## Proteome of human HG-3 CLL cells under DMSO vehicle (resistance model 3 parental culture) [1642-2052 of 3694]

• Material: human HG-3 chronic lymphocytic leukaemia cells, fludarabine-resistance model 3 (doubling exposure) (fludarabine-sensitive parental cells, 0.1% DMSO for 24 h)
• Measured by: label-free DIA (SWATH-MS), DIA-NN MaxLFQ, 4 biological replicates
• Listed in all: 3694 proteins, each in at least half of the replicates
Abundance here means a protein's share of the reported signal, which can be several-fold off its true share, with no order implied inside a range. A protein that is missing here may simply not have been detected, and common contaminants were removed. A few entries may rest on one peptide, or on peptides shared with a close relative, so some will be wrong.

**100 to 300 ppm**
• ATP-binding cassette sub-family F member 1 (ABCF1) [Q8NE71]
• Palmitoyl-protein thioesterase ABHD10, mitochondrial (ABHD10) [Q9NUJ1]
• ABI gene family member 3 (ABI3) [Q9P2A4]
• Long-chain-fatty-acid--CoA ligase 4 (ACSL4) [O60488]
• Acetyl-coenzyme A synthetase 2-like, mitochondrial (ACSS1) [Q9NUB1]
• AP-3 complex subunit delta-1 (AP3D1) [O14617]
• Methylthioribulose-1-phosphate dehydratase (APIP) [Q96GX9]
• AT-rich interactive domain-containing protein 1A (ARID1A) [O14497]
• Activating signal cointegrator 1 complex subunit 2 (ASCC2) [Q9H1I8]
• Activating signal cointegrator 1 complex subunit 3 (ASCC3) [Q8N3C0]
• Sarcoplasmic/endoplasmic reticulum calcium ATPase 3 (ATP2A3) [Q93084]
• V-type proton ATPase subunit H (ATP6V1H) [Q9UI12]
• 3'(2'),5'-bisphosphate nucleotidase 1 (BPNT1) [O95861]
• Probable cysteine--tRNA ligase, mitochondrial (CARS2) [Q9HA77]
• Chromobox protein homolog 5 (CBX5) [P45973]
• Translation initiation factor eIF2 assembly protein (CDC123) [O75794]
• Coiled-coil-helix-coiled-coil-helix domain-containing protein 2 (CHCHD2) [Q9Y6H1]
• Clathrin interactor 1 (CLINT1) [Q14677]
• Calponin-2 (CNN2) [Q99439]
• Calponin-3 (CNN3) [Q15417]
• Protein canopy homolog 2 (CNPY2) [Q9Y2B0]
• Protein canopy homolog 3 (CNPY3) [Q9BT09]
• Bifunctional coenzyme A synthase (COASY) [Q13057]
• Coatomer subunit gamma-2 (COPG2) [Q9UBF2]
• Cleavage and polyadenylation specificity factor subunit 3 (CPSF3) [Q9UKF6]
• Cytoplasmic tRNA 2-thiolation protein 2 (CTU2) [Q2VPK5]
• DDB1- and CUL4-associated factor 13 (DCAF13) [Q9NV06]
• DDB1- and CUL4-associated factor 7 (DCAF7) [P61962]
• ATP-dependent RNA helicase DDX39A (DDX39A) [O00148]
• ATP-dependent RNA helicase DDX54 (DDX54) [Q8TDD1]
• Dehydrogenase/reductase SDR family member 7 (DHRS7) [Q9Y394]
• ATP-dependent RNA helicase DHX30 (DHX30) [Q7L2E3]
• Dedicator of cytokinesis protein 10 (DOCK10) [Q96BY6]
• Dynein light chain roadblock-type 1 (DYNLRB1) [Q9NP97]
• GTPase Era, mitochondrial (ERAL1) [O75616]
• Enhancer of rudimentary homolog (ERH) [P84090]
• Extended synaptotagmin-2 (ESYT2) [A0FGR8]
• F-box only protein 22 (FBXO22) [Q8NEZ5]
• Four and a half LIM domains protein 1 (FHL1) [Q13642]
• Polyphosphoinositide phosphatase (FIG4) [Q92562]
• Transcriptional repressor p66-alpha (GATAD2A) [Q86YP4]
• GDP-mannose 4,6 dehydratase (GMDS) [O60547]
• Mannose-1-phosphate guanylyltransferase regulatory subunit alpha (GMPPA) [Q96IJ6]
• Guanine nucleotide-binding protein-like 1 (GNL1) [P36915]
• Glycerol-3-phosphate dehydrogenase, mitochondrial (GPD2) [P43304]
• Histone deacetylase 2 (HDAC2) [Q92769]
• Porphobilinogen deaminase (HMBS) [P08397]
• Non-histone chromosomal protein HMG-14 (HMGN1) [P05114]
• Inositol 1,4,5-triphosphate receptor associated 2 (IRAG2) [Q12912]
• Pre-mRNA-splicing factor ISY1 homolog (ISY1) [Q9ULR0]
• Lysine-specific histone demethylase 1A (KDM1A) [O60341]
• Lysine-specific demethylase 2A (KDM2A) [Q9Y2K7]
• Lysosome-associated membrane glycoprotein 2 (LAMP2) [P13473]
• Delta(14)-sterol reductase LBR (LBR) [Q14739]
• LIM and senescent cell antigen-like-containing domain protein 1 (LIMS1) [P48059]
• Leucyl-cystinyl aminopeptidase (LNPEP) [Q9UIQ6]
• Protein LSM12 (LSM12) [Q3MHD2]
• Lanosterol synthase (LSS) [P48449]
• Luc7-like protein 3 (LUC7L3) [O95232]
• Mitogen-activated protein kinase kinase kinase kinase 4 (MAP4K4) [O95819]
• Protein max (MAX) [P61244]
• Methyltransferase-like 26 (METTL26) [Q96S19]
• Monoglyceride lipase (MGLL) [Q99685]
• Methylthioribose-1-phosphate isomerase (MRI1) [Q9BV20]
• Large ribosomal subunit protein uL23m (MRPL23) [Q16540]
• Large ribosomal subunit protein bL27m (MRPL27) [Q9P0M9]
• Large ribosomal subunit protein mL46 (MRPL46) [Q9H2W6]
• Large ribosomal subunit protein mL49 (MRPL49) [Q13405]
• Large ribosomal subunit protein mL53 (MRPL53) [Q96EL3]
• Small ribosomal subunit protein mS25 (MRPS25) [P82663]
• NADH-ubiquinone oxidoreductase chain 1 (MT-ND1) [P03886]
• Diphosphomevalonate decarboxylase (MVD) [P53602]
• N-alpha-acetyltransferase 50 (NAA50) [Q9GZZ1]
• NADH dehydrogenase [ubiquinone] 1 beta subcomplex subunit 1 (NDUFB1) [O75438]
• 60S ribosome subunit biogenesis protein NIP7 homolog (NIP7) [Q9Y221]
• Nucleolar protein 6 (NOL6) [Q9H6R4]
• Nuclear protein localization protein 4 homolog (NPLOC4) [Q8TAT6]
• Cancer-related nucleoside-triphosphatase (NTPCR) [Q9BSD7]
• Nuclear pore complex protein Nup160 (NUP160) [Q12769]
• Nucleoporin NUP35 (NUP35) [Q8NFH5]
• Nuclear pore glycoprotein p62 (NUP62) [P37198]
• Protein O-GlcNAcase (OGA) [O60502]
• 2-oxoglutarate dehydrogenase complex component E1 (OGDH) [Q02218]
• Protein PBDC1 (PBDC1) [Q9BVG4]
• PDZ and LIM domain protein 5 (PDLIM5) [Q96HC4]
• Xaa-Pro dipeptidase (PEPD) [P12955]
• Phospholipase A-2-activating protein (PLAA) [Q9Y263]
• Putative phospholipase B-like 2 (PLBD2) [Q8NHP8]
• Protein PML (PML) [P29590]
• Phosphomannomutase 2 (PMM2) [O15305]
• Polymerase delta-interacting protein 3 (POLDIP3) [Q9BY77]
• Phostensin (PPP1R18) [Q6NYC8]
• Serine/threonine-protein phosphatase 4 regulatory subunit 2 (PPP4R2) [Q9NY27]
• Pre-mRNA-splicing factor 38A (PRPF38A) [Q8NAV1]
• Protein PRRC2C (PRRC2C) [Q9Y520]
• 26S proteasome non-ATPase regulatory subunit 7 (PSMD7) [P51665]
• Proteasome assembly chaperone 3 (PSMG3) [Q9BT73]
• Protein-tyrosine kinase 2-beta (PTK2B) [Q14289]
• Periodic tryptophan protein 1 homolog (PWP1) [Q13610]
• Queuine tRNA-ribosyltransferase catalytic subunit 1 (QTRT1) [Q9BXR0]
• Ras-related protein Rab-2A (RAB2A) [P61019]
• Ras-related protein Rab-5B (RAB5B) [P61020]
• Man(5)GlcNAc(2)-PP-dolichol translocation protein RFT1 (RFT1) [Q96AA3]
• Regulator of G-protein signaling 10 (RGS10) [O43665]
• Mitochondrial Rho GTPase 2 (RHOT2) [Q8IXI1]
• Small ribosomal subunit protein uS14 (RPS29) [P62273]
• RNA polymerase-associated protein RTF1 homolog (RTF1) [Q92541]
• Scaffold attachment factor B2 (SAFB2) [Q14151]
• Serine--tRNA ligase, mitochondrial (SARS2) [Q9NP81]
• Secretory carrier-associated membrane protein 3 (SCAMP3) [O14828]
• SEC23-interacting protein (SEC23IP) [Q9Y6Y8]
• Protein transport protein Sec24A (SEC24A) [O95486]
• Protein transport protein Sec61 subunit alpha isoform 1 (SEC61A1) [P61619]
• Nucleoporin SEH1 (SEH1L) [Q96EE3]
• Superkiller complex protein 2 (SKIC2) [Q15477]
• Solute carrier family 2, facilitated glucose transporter member 1 (SLC2A1) [P11166]
• Mothers against decapentaplegic homolog 2 (SMAD2) [Q15796]
• Structural maintenance of chromosomes flexible hinge domain-containing protein 1 (SMCHD1) [A6NHR9]
• Spermine synthase (SMS) [P52788]
• Small nuclear ribonucleoprotein E (SNRPE) [P62304]
• Sorting nexin-29 (SNX29) [Q8TEQ0]
• Transcription elongation factor SPT6 (SUPT6H) [Q7KZ85]
• Synaptogyrin-2 (SYNGR2) [O43760]
• Testis-expressed protein 10 (TEX10) [Q9NXF1]
• Dimethyladenosine transferase 1, mitochondrial (TFB1M) [Q8WVM0]
• THUMP domain-containing protein 1 (THUMPD1) [Q9NXG2]
• E3 ubiquitin-protein ligase TRIM21 (TRIM21) [P19474]
• tRNA (guanine(26)-N(2))-dimethyltransferase (TRMT1) [Q9NXH9]
• Transformation/transcription domain-associated protein (TRRAP) [Q9Y4A5]
• Alpha-taxilin (TXLNA) [P40222]
• Ubiquitin-conjugating enzyme E2 Z (UBE2Z) [Q9H832]
• Ubiquitin-protein ligase E3A (UBE3A) [Q05086]
• Ubiquitin-like domain-containing CTD phosphatase 1 (UBLCP1) [Q8WVY7]
• E3 ubiquitin-protein ligase UBR4 (UBR4) [Q5T4S7]
• Ubiquitin carboxyl-terminal hydrolase 47 (USP47) [Q96K76]
• Valine--tRNA ligase, mitochondrial (VARS2) [Q5ST30]
• Vitamin K epoxide reductase complex subunit 1-like protein 1 (VKORC1L1) [Q8N0U8]
• Actin-binding protein WASF2 (WASF2) [Q9Y6W5]
• WD repeat-containing protein 91 (WDR91) [A4D1P6]
• Zinc finger RNA-binding protein (ZFR) [Q96KR1]

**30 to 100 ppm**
• Alanyl-tRNA editing protein Aarsd1 (AARSD1) [Q9BTE6]
• Short/branched chain specific acyl-CoA dehydrogenase, mitochondrial (ACADSB) [P45954]
• Acyl-coenzyme A thioesterase 8 (ACOT8) [O14734]
• AH receptor-interacting protein (AIP) [O00170]
• Adenylate kinase isoenzyme 6 (AK6) [Q9Y3D8]
• Delta-1-pyrroline-5-carboxylate dehydrogenase, mitochondrial (ALDH4A1) [P30038]
• Ankyrin repeat and KH domain-containing protein 1 (ANKHD1) [Q8IWZ3]
• Serine/threonine-protein phosphatase 6 regulatory ankyrin repeat subunit B (ANKRD44) [Q8N8A2]
• AP-2 complex subunit alpha-2 (AP2A2) [O94973]
• AP-3 complex subunit mu-1 (AP3M1) [Q9Y2T2]
• Adipocyte plasma membrane-associated protein (APMAP) [Q9HDC9]
• Arf-GAP with Rho-GAP domain, ANK repeat and PH domain-containing protein 1 (ARAP1) [Q96P48]
• Rho GTPase-activating protein 30 (ARHGAP30) [Q7Z6I6]
• Rho GTPase-activating protein 45 (ARHGAP45) [Q92619]
• Rho guanine nucleotide exchange factor 2 (ARHGEF2) [Q92974]
• Rho guanine nucleotide exchange factor 7 (ARHGEF7) [Q14155]
• AT-rich interactive domain-containing protein 3A (ARID3A) [Q99856]
• Tether containing UBX domain for GLUT4 (ASPSCR1) [Q9BZE9]
• Atlastin-3 (ATL3) [Q6DD88]
• Sarcoplasmic/endoplasmic reticulum calcium ATPase 2 (ATP2A2) [P16615]
• BRISC and BRCA1-A complex member 1 (BABAM1) [Q9NWV8]
• Pre-mRNA-splicing factor SPF27 (BCAS2) [O75934]
• BRCA2 and CDKN1A-interacting protein (BCCIP) [Q9P287]
• Bromodomain-containing protein 2 (BRD2) [P25440]
• UPF0696 protein C11orf68 (C11orf68) [Q9H3H3]
• Protein C10 (C12orf57) [Q99622]
• Coiled-coil domain-containing protein 88B (CCDC88B) [A6NC98]
• CDP-diacylglycerol--inositol 3-phosphatidyltransferase (CDIPT) [O14735]
• CCAAT/enhancer-binding protein zeta (CEBPZ) [Q03701]
• CGG triplet repeat-binding protein 1 (CGGBP1) [Q9UFW8]
• ATP-dependent Clp protease proteolytic subunit, mitochondrial (CLPP) [Q16740]
• ATP-dependent clpX-like chaperone, mitochondrial (CLPX) [O76031]
• UMP-CMP kinase (CMPK1) [P30085]
• CCR4-NOT transcription complex subunit 2 (CNOT2) [Q9NZN8]
• CCR4-NOT transcription complex subunit 9 (CNOT9) [Q92600]
• Coilin (COIL) [P38432]
• Procollagen galactosyltransferase 1 (COLGALT1) [Q8NBJ5]
• Catechol O-methyltransferase (COMT) [P21964]
• COP9 signalosome complex subunit 3 (COPS3) [Q9UNS2]
• COP9 signalosome complex subunit 5 (COPS5) [Q92905]
• Carnitine O-palmitoyltransferase 2, mitochondrial (CPT2) [P23786]
• Casein kinase II subunit beta (CSNK2B) [P67870]
• Cullin-3 (CUL3) [Q13618]
• CWF19-like protein 1 (CWF19L1) [Q69YN2]
• Deoxycytidine kinase (DCK) [P27707]
• Probable ATP-dependent RNA helicase DDX41 (DDX41) [Q9UJV9]
• ATP-dependent RNA helicase DDX50 (DDX50) [Q9BQ39]
• Dehydrogenase/reductase SDR family member 4 (DHRS4) [Q9BTZ2]
• Pre-mRNA-splicing factor ATP-dependent RNA helicase PRP16 (DHX38) [Q92620]
• Dynein axonemal assembly factor 5 (DNAAF5) [Q86Y56]
• Mitochondrial import inner membrane translocase subunit TIM14 (DNAJC19) [Q96DA6]
• DnaJ homolog subfamily C member 3 (DNAJC3) [Q13217]
• Deoxynucleotidyltransferase terminal-interacting protein 2 (DNTTIP2) [Q5QJE6]
• Dolichol-phosphate mannosyltransferase subunit 3 (DPM3) [Q9P2X0]
• Cytoplasmic dynein 1 light intermediate chain 2 (DYNC1LI2) [O43237]
• Early endosome antigen 1 (EEA1) [Q15075]
• Elongation factor-like GTPase 1 (EFL1) [Q7Z2Z2]
• Translation initiation factor eIF2B subunit beta (EIF2B2) [P49770]
• Eukaryotic translation initiation factor 3 subunit J (EIF3J) [O75822]
• Eukaryotic initiation factor 4A-II (EIF4A2) [Q14240]
• Elongator complex protein 5 (ELP5) [Q8TE02]
• Band 4.1-like protein 2 (EPB41L2) [O43491]
• ERI1 exoribonuclease 3 (ERI3) [O43414]
• Erlin-2 (ERLIN2) [O94905]
• Endothelial cell-selective adhesion molecule (ESAM) [Q96AP7]
• Electron transfer flavoprotein-ubiquinone oxidoreductase, mitochondrial (ETFDH) [Q16134]
• Ena/VASP-like protein (EVL) [Q9UI08]
• Exosome complex component CSL4 (EXOSC1) [Q9Y3B2]
• FAS-associated factor 1 (FAF1) [Q9UNN5]
• FAS-associated factor 2 (FAF2) [Q96CS3]
• Protein FAM3C (FAM3C) [Q92520]
• FAST kinase domain-containing protein 5, mitochondrial (FASTKD5) [Q7L8L6]
• Squalene synthase (FDFT1) [P37268]
• FAD-dependent oxidoreductase domain-containing protein 1 (FOXRED1) [Q96CU9]
• Alpha-ketoglutarate-dependent dioxygenase FTO (FTO) [Q9C0B1]
• Polypeptide N-acetylgalactosaminyltransferase 2 (GALNT2) [Q10471]
• Glutamate--cysteine ligase regulatory subunit (GCLM) [P48507]
• Gamma-glutamyl hydrolase (GGH) [Q92820]
• Glutaredoxin-1 (GLRX) [P35754]
• Glia maturation factor beta (GMFB) [P60983]
• Glia maturation factor gamma (GMFG) [O60234]
• Glutathione S-transferase kappa 1 (GSTK1) [Q9Y2Q3]
• Transcription initiation factor IIA subunit 1 (GTF2A1) [P52655]
• General transcription factor 3C polypeptide 3 (GTF3C3) [Q9Y5Q9]
• Glycogen [starch] synthase, muscle (GYS1) [P13807]
• Hydroxyacylglutathione hydrolase, mitochondrial (HAGH) [Q16775]
• Holocytochrome c-type synthase (HCCS) [P53701]
• Probable E3 ubiquitin-protein ligase HERC4 (HERC4) [Q5GLZ8]
• Beta-hexosaminidase subunit alpha (HEXA) [P06865]
• Heterogeneous nuclear ribonucleoprotein D-like (HNRNPDL) [O14979]
• Huntingtin (HTT) [P42858]
• Iron-sulfur cluster assembly factor IBA57, mitochondrial (IBA57) [Q5T440]
• Gamma-interferon-inducible protein 16 (IFI16) [Q16666]
• Immunoglobulin-binding protein 1 (IGBP1) [P78318]
• Inositol polyphosphate-4-phosphatase type I A (INPP4A) [Q96PE3]
• Phosphatidylinositol 3,4,5-trisphosphate 5-phosphatase 2 (INPPL1) [O15357]
• Iron-sulfur cluster assembly enzyme ISCU (ISCU) [Q9H1K1]
• Isochorismatase domain-containing protein 2 (ISOC2) [Q96AB3]
• Integrin beta-7 (ITGB7) [P26010]
• Isovaleryl-CoA dehydrogenase, mitochondrial (IVD) [P26440]
• Immunoglobulin J chain (JCHAIN) [P01591]
• Importin subunit alpha-5 (KPNA1) [P52294]
• Kynureninase (KYNU) [Q16719]
• L-2-hydroxyglutarate dehydrogenase, mitochondrial (L2HGDH) [Q9H9P8]
• LanC-like protein 2 (LANCL2) [Q9NS86]
• La-related protein 4 (LARP4) [Q71RC2]
• La-related protein 4B (LARP4B) [Q92615]
• Leucine--tRNA ligase, mitochondrial (LARS2) [Q15031]
• Lymphocyte cytosolic protein 2 (LCP2) [Q13094]
• Galectin-3 (LGALS3) [P17931]
• Leucine-rich repeat flightless-interacting protein 1 (LRRFIP1) [Q32MZ4]
• U6 snRNA-associated Sm-like protein LSm4 (LSM4) [Q9Y4Z0]
• Lipolysis-stimulated lipoprotein receptor (LSR) [Q86X29]
• Lymphocyte antigen 75 (LY75) [O60449]
• Acyl-protein thioesterase 2 (LYPLA2) [O95372]
• Mitotic spindle assembly checkpoint protein MAD1 (MAD1L1) [Q9Y6D9]
• Lysosomal alpha-mannosidase (MAN2B1) [O00754]
• Dual specificity mitogen-activated protein kinase kinase 2 (MAP2K2) [P36507]
• Methyl-CpG-binding domain protein 2 (MBD2) [Q9UBB5]
• Methyl-CpG-binding domain protein 3 (MBD3) [O95983]
• Mini-chromosome maintenance complex-binding protein (MCMBP) [Q9BTE3]
• Midasin (MDN1) [Q9NU22]
• RNA N(6)-adenosine-methyltransferase METTL16 (METTL16) [Q86W50]
• N(6)-adenosine-methyltransferase catalytic subunit METTL3 (METTL3) [Q86U44]
• Alpha-1,6-mannosyl-glycoprotein 2-beta-N-acetylglucosaminyltransferase (MGAT2) [Q10469]
• Methylmalonyl-CoA mutase, mitochondrial (MMUT) [P22033]
• DNA-3-methyladenine glycosylase (MPG) [P29372]
• rRNA methyltransferase 3, mitochondrial (MRM3) [Q9HC36]
• Large ribosomal subunit protein bL17m (MRPL17) [Q9NRX2]
• Large ribosomal subunit protein uL18m (MRPL18) [Q9H0U6]
• Large ribosomal subunit protein uL4m (MRPL4) [Q9BYD3]
• Small ribosomal subunit protein uS17m (MRPS17) [Q9Y2R5]
• Mitochondrial carrier homolog 1 (MTCH1) [Q9NZJ7]
• Unconventional myosin-If (MYO1F) [O00160]
• Unconventional myosin-IXb (MYO9B) [Q13459]
• Asparaginyl-tRNA synthetase (NARS2) [Q96I59]
• Nibrin (NBN) [O60934]
• NADH dehydrogenase [ubiquinone] 1 alpha subcomplex subunit 11 (NDUFA11) [Q86Y39]
• NADH dehydrogenase [ubiquinone] iron-sulfur protein 8, mitochondrial (NDUFS8) [O00217]
• Adaptin ear-binding coat-associated protein 1 (NECAP1) [Q8NC96]
• Enhancer of filamentation 1 (NEDD9) [Q14511]
• Negative elongation factor A (NELFA) [Q9H3P2]
• Neudesin (NENF) [Q9UMX5]
• Cysteine desulfurase (NFS1) [Q9Y697]
• Glycylpeptide N-tetradecanoyltransferase 1 (NMT1) [P30419]
• Nucleolar protein 11 (NOL11) [Q9H8H0]
• 28S rRNA (cytosine(4447)-C(5))-methyltransferase (NOP2) [P46087]
• Nucleolar protein 9 (NOP9) [Q86U38]
• Nitric oxide synthase-interacting protein (NOSIP) [Q9Y314]
• Nuclear receptor 2C2-associated protein (NR2C2AP) [Q86WQ0]
• Nardilysin (NRDC) [O43847]
• Vesicle-fusing ATPase (NSF) [P46459]
• Nucleobindin-2 (NUCB2) [P80303]
• NudC domain-containing protein 2 (NUDCD2) [Q8WVJ2]
• NudC domain-containing protein 3 (NUDCD3) [Q8IVD9]
• Nucleoporin p54 (NUP54) [Q7Z3B4]
• Oxysterol-binding protein 1 (OSBP) [P22059]
• Oxysterol-binding protein-related protein 9 (OSBPL9) [Q96SU4]
• tRNA N6-adenosine threonylcarbamoyltransferase (OSGEP) [Q9NPF4]
• Proteasomal ATPase-associated factor 1 (PAAF1) [Q9BRP4]
• Protein mono-ADP-ribosyltransferase PARP4 (PARP4) [Q9UKK3]
• Poly(rC)-binding protein 3 (PCBP3) [P57721]
• Ethanolamine-phosphate cytidylyltransferase (PCYT2) [Q99447]
• Phosphoacetylglucosamine mutase (PGM3) [O95394]
• Phosphatidylinositol-binding clathrin assembly protein (PICALM) [Q13492]
• Phosphatidylinositol 3-kinase regulatory subunit alpha (PIK3R1) [P27986]
• PITH domain-containing protein 1 (PITHD1) [Q9GZP4]
• Pleiotropic regulator 1 (PLRG1) [O43660]
• DNA-directed RNA polymerase I subunit RPA1 (POLR1A) [O95602]
• DNA-directed RNA polymerase II subunit RPB4 (POLR2D) [O15514]
• DNA-directed RNA polymerases I, II, and III subunit RPABC3 (POLR2H) [P52434]
• DNA-directed RNA polymerase III subunit RPC5 (POLR3E) [Q9NVU0]
• Peptidyl-prolyl cis-trans isomerase-like 3 (PPIL3) [Q9H2H8]
• Protein phosphatase 1A (PPM1A) [P35813]
• Nuclear inhibitor of protein phosphatase 1 (PPP1R8) [Q12972]
• Serine/threonine-protein phosphatase 2A 65 kDa regulatory subunit A beta isoform (PPP2R1B) [P30154]
• Peptidylprolyl isomerase domain and WD repeat-containing protein 1 (PPWD1) [Q96BP3]
• Lysosomal Pro-X carboxypeptidase (PRCP) [P42785]
• Guanine nucleotide-exchange factor SEC12 (PREB) [Q9HCU5]
• U4/U6 small nuclear ribonucleoprotein Prp3 (PRPF3) [O43395]
• Protein PRRC1 (PRRC1) [Q96M27]
• 26S proteasome non-ATPase regulatory subunit 5 (PSMD5) [Q16401]
• Proteasome assembly chaperone 4 (PSMG4) [Q5JS54]
• Phosphatidylserine synthase 1 (PTDSS1) [P48651]
• Tyrosine-protein phosphatase non-receptor type 23 (PTPN23) [Q9H3S7]
• Pumilio homolog 3 (PUM3) [Q15397]
• Transcriptional activator protein Pur-alpha (PURA) [Q00577]
• Partner of Y14 and mago (PYM1) [Q9BRP8]
• Ras-related protein Rab-4A (RAB4A) [P20338]
• Histone-binding protein RBBP4 (RBBP4) [Q09028]
• RCC1-like G exchanging factor-like protein (RCC1L) [Q96I51]
• RNA 3'-terminal phosphate cyclase-like protein (RCL1) [Q9Y2P8]
• Radixin (RDX) [P35241]
• Receptor expression-enhancing protein 5 (REEP5) [Q00765]
• Proto-oncogene c-Rel (REL) [Q04864]
• Replication factor C subunit 3 (RFC3) [P40938]
• 2-iminobutanoate/2-iminopropanoate deaminase (RIDA) [P52758]
• Telomere-associated protein RIF1 (RIF1) [Q5UIP0]
• Ribosomal oxygenase 1 (RIOX1) [Q9H6W3]
• E3 ubiquitin-protein ligase RNF213 (RNF213) [Q63HN8]
• E3 ubiquitin-protein ligase BRE1B (RNF40) [O75150]
• RNA polymerase II-associated protein 3 (RPAP3) [Q9H6T3]
• Ribosomal protein S6 kinase alpha-3 (RPS6KA3) [P51812]
• Secretory carrier-associated membrane protein 2 (SCAMP2) [O15127]
• Protein scribble homolog (SCRIB) [Q14160]
• Protein transport protein Sec16A (SEC16A) [O15027]
• Protein transport protein Sec23A (SEC23A) [Q15436]
• Selenide, water dikinase 1 (SEPHS1) [P49903]
• Serpin H1 (SERPINH1) [P50454]
• Protein SET (SET) [Q01105]
• Endophilin-B1 (SH3GLB1) [Q9Y371]
• Paired amphipathic helix protein Sin3a (SIN3A) [Q96ST3]
• Large neutral amino acids transporter small subunit 1 (SLC7A5) [Q01650]
• SWI/SNF complex subunit SMARCC2 (SMARCC2) [Q8TAQ2]
• SWI/SNF-related matrix-associated actin-dependent regulator of chromatin subfamily E member 1 (SMARCE1) [Q969G3]
• Beta-2-syntrophin (SNTB2) [Q13425]
• Sorting nexin-11 (SNX11) [Q9Y5W9]
• Superoxide dismutase [Mn], mitochondrial (SOD2) [P04179]
• Spartin (SPART) [Q8N0X7]
• Steroid receptor RNA activator 1 (SRA1) [Q9HD15]
• Splicing regulatory glutamine/lysine-rich protein 1 (SREK1) [Q8WXA9]
• Serglycin (SRGN) [P10124]
• Serine/arginine-rich splicing factor 4 (SRSF4) [Q08170]
• Microtubule nucleation factor SSNA1 (SSNA1) [O43805]
• Cohesin subunit SA-2 (STAG2) [Q8N3U4]
• STAM-binding protein (STAMBP) [O95630]
• StAR-related lipid transfer protein 7, mitochondrial (STARD7) [Q9NQZ5]
• Serine/threonine-protein kinase 26 (STK26) [Q9P289]
• Spermatid perinuclear RNA-binding protein (STRBP) [Q96SI9]
• Striatin-interacting protein 1 (STRIP1) [Q5VSL9]
• Syntaxin-12 (STX12) [Q86Y82]
• Syntaxin-17 (STX17) [P56962]
• Symplekin (SYMPK) [Q92797]
• Translational activator of cytochrome c oxidase 1 (TACO1) [Q9BSH4]
• Tubulin-specific chaperone D (TBCD) [Q9BTW9]
• Protein THEMIS2 (THEMIS2) [Q5TEJ8]
• THO complex subunit 6 (THOC6) [Q86W42]
• Thymocyte nuclear protein 1 (THYN1) [Q9P016]
• Mitochondrial import inner membrane translocase subunit TIM50 (TIMM50) [Q3ZCQ8]
• Triokinase/FMN cyclase (TKFC) [Q3LXA3]
• Transmembrane protein 214 (TMEM214) [Q6NUQ4]
• Transmembrane protein 43 (TMEM43) [Q9BTV4]
• Mitochondrial import receptor subunit TOM22 homolog (TOMM22) [Q9NS69]
• DNA topoisomerase 1 (TOP1) [P11387]
• Translationally-controlled tumor protein (TPT1) [P13693]
• Tumor necrosis factor receptor type 1-associated DEATH domain protein (TRADD) [Q15628]
• Trafficking protein particle complex subunit 3 (TRAPPC3) [O43617]
• Trafficking protein particle complex subunit 5 (TRAPPC5) [Q8IUR0]
• Trafficking protein particle complex subunit 6B (TRAPPC6B) [Q86SZ2]
• tRNA (adenine(58)-N(1))-methyltransferase non-catalytic subunit TRM6 (TRMT6) [Q9UJA5]
• CCA tRNA nucleotidyltransferase 1, mitochondrial (TRNT1) [Q96Q11]
• Tumor susceptibility gene 101 protein (TSG101) [Q99816]
• Gamma-tubulin complex component 2 (TUBGCP2) [Q9BSJ2]
• Thioredoxin domain-containing protein 9 (TXNDC9) [O14530]
• Ubiquitin-associated protein 2 (UBAP2) [Q5T6F2]
• Ubiquitin/ISG15-conjugating enzyme E2 L6 (UBE2L6) [O14933]
• UBX domain-containing protein 7 (UBXN7) [O94888]
• Ubiquitin carboxyl-terminal hydrolase 48 (USP48) [Q86UV5]
• Ubiquitin carboxyl-terminal hydrolase 9X (USP9X) [Q93008]
• U3 small nucleolar RNA-associated protein 14 homolog A (UTP14A) [Q9BVJ6]
• U3 small nucleolar RNA-associated protein 15 homolog (UTP15) [Q8TED0]
• Vesicle-associated membrane protein-associated protein B/C (VAPB) [O95292]
• Proto-oncogene vav (VAV1) [P15498]
• Vacuolar protein sorting-associated protein 33B (VPS33B) [Q9H267]
• WD repeat-containing protein 44 (WDR44) [Q5JSH3]
• WD repeat-containing protein 70 (WDR70) [Q9NW82]
• WD repeat domain phosphoinositide-interacting protein 2 (WIPI2) [Q9Y4P8]
• Pre-mRNA-splicing factor SYF1 (XAB2) [Q9HCS7]
• Threonylcarbamoyl-AMP synthase (YRDC) [Q86U90]
• Zinc finger CCCH domain-containing protein 14 (ZC3H14) [Q6PJT7]
• Zinc finger protein 638 (ZNF638) [Q14966]